# Rattus norvegicus Kdelr1 ER lumen protein-retaining receptor 1

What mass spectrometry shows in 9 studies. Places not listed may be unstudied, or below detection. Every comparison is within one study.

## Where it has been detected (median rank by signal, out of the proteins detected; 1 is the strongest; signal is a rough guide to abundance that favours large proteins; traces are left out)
  INS-1E cells  #700 of 10000 (1 study)
  cultured neuronal cells  #910 of 6300 (1 study)
  atrial cardiomyocytes  #2400 of 4400 (1 study)
  hippocampus  #4800 of 8500 (2 studies, 4400 to 5200)
  heart  #4300 of 6700 (1 study)

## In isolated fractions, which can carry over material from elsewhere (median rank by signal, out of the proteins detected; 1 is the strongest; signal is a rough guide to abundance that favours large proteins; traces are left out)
  INS-1E cells, membranes  #260 of 9300 (1 study)
  INS-1E cells, nucleus  #910 of 9300 (1 study)
  liver, microsomes  #890 of 5400 (1 study)

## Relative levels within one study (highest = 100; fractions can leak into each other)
  fractions of INS-1E cells: membranes 100, nucleus 37, whole 33, cytoplasm 1

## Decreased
  7-day myotubes vs undifferentiated myoblasts, in membrane-enriched fraction of rat L6 myoblast cell line differentiated into myotubes: 1.3-fold (n=3)

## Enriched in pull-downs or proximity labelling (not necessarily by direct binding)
  UV crosslinking vs no UV, after pacSph labelling, in streptavidin pull-downs of pacSph-labelled sphingolipid-protein complexes from Sgpl1-knockout rat Ins1E cells: 8.5-fold (n=4, technical repeats)

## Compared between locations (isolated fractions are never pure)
  cytoplasm vs total lysate, in Rattus norvegicus INS-1E cells: 39-fold lower (n=3)
  membrane fraction vs total lysate, in Rattus norvegicus INS-1E cells: 2.5-fold higher (n=3)